## Nuclear transport factor 2 (NTF2) family protein with RNA binding (RRM-RBD-RNP motifs) domain-containing protein (G3BP-LIKE), Arabidopsis thaliana [Q84JH2]

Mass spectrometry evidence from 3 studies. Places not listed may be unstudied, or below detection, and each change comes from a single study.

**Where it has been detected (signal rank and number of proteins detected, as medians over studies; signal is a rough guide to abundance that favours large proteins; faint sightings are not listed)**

• mature pollen; no. 1200 of 3700 (1 study)
• seedling; no. 3700 of 5800 (1 study)
• seed; no. 4700 of 7800 (1 study)